Klc4 Kinesin light chain 4, Rattus norvegicus

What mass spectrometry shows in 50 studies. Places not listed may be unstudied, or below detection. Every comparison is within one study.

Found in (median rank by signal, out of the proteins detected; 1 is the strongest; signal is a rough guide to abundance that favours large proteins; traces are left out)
• cardiomyocytes — #1200 of 4700 (2 studies, 1100 to 1400)
• kidney tubules — #1500 of 5900 (1 study)
• blood — #880 of 1400 (1 study)
• heart — #1800 of 4500 (6 studies, 1400 to 3000)
• spinal cord — #2000 of 5500 (4 studies, 1400 to 2300)
• neurointermediate lobe of pituitary — #2300 of 7400 (2 studies, 2300 to 2400)
• glomerulus — #2100 of 6200 (1 study)
• kidney — #1900 of 5100 (5 studies, 1300 to 2500)
• left ventricle — #2000 of 5400 (1 study)
• INS-1 cells — #2000 of 5000 (1 study)
• bone marrow mesenchymal stromal cells — #2400 of 7300 (1 study)
• PC12 cells — #1200 of 1900 (1 study)
• right ventricle — #2100 of 5300 (1 study)
• heart ventricle — #1300 of 2100 (1 study)
• right atrium — #2200 of 5700 (1 study)
• INS-1 832/13 cells — #1800 of 3200 (1 study)
• left atrium — #2400 of 5600 (1 study)
• testis — #1800 of 2800 (1 study)
• trigeminal ganglion — #2300 of 4800 (1 study)
• INS-1E cells — #3500 of 10000 (1 study)
• spleen — #1800 of 2600 (1 study)
• Sertoli cells — #2400 of 4400 (1 study)
• submandibular gland — #2500 of 4700 (1 study)
• primitive heart tube — #3200 of 7100 (1 study)
• heart left ventricle — #2200 of 3300 (3 studies, 1900 to 2200)
• liver — #2500 of 4100 (5 studies, 1800 to 2800)
• hippocampus — #3500 of 8000 (3 studies, 3500 to 4100)
• lateral septum — #2500 of 3800 (1 study)
• heart primordium — #3600 of 7200 (1 study)
• cortical neurons — #2900 of 4700 (1 study)
• lung — #3100 of 5100 (3 studies, 1800 to 3300)
• NR8383 cells — #3400 of 6000 (1 study)
• cerebellum molecular layer — #3600 of 5100 (1 study)
• cultured neuronal cells — #4000 of 6300 (1 study)

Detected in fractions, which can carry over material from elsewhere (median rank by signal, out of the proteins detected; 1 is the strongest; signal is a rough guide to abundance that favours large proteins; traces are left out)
• INS-1E cells, cytoplasm — #1500 of 6800 (1 study)

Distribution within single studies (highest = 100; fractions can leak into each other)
• kidney 100, lung 44, skeletal muscle 21, testis 19
• fractions of INS-1E cells: cytoplasm 100, whole 26, nucleus 8, membranes 4

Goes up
• 1 day of differentiation vs undifferentiated myoblasts, in membrane-enriched fraction of rat L6 myoblast cell line differentiated into myotubes: 1.3x (n=3)
• 3 days of differentiation vs undifferentiated myoblasts, in membrane-enriched fraction of rat L6 myoblast cell line differentiated into myotubes: 1.8x (n=3)
• 7-day myotubes vs undifferentiated myoblasts, in membrane-enriched fraction of rat L6 myoblast cell line differentiated into myotubes: 2x (n=3)

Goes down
• angiotumoroid (tumor cells plus microvascular fragments) vs microvascular fragment spheroid, in angiotumoroids of primary rat breast tumor cells co-cultured with adipose-derived microvascular fragments in low-attachment culture vs spheroids of rat adipose-derived microvascular fragments grown in low-attachment culture: 1.9x (n=4)
• Tbx18 transduction vs GFP transduction, in neonatal rat ventricular myocytes in culture: 1.3x (n=5)

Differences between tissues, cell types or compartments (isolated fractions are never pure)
• cytoplasm vs total lysate, in Rattus norvegicus INS-1E cells: 2.8x higher (n=3)
• membrane fraction vs total lysate, in Rattus norvegicus INS-1E cells: 8.7x lower (n=3)
• nucleus vs total lysate, in Rattus norvegicus INS-1E cells: 3.4x lower (n=3)
• kidney vs lung, in Rattus norvegicus: 2.5x higher (n=8, technical repeats)
• tubules vs glomeruli, after ex vivo perifusion, in Rattus norvegicus: 1.9x higher (n=3)
• lung vs kidney, in Rattus norvegicus: 2.4x lower (n=4)
• leg muscle vs kidney, in Rattus norvegicus: 4.5x lower (n=4)
• testis vs kidney, in Rattus norvegicus: 5.2x lower (n=4)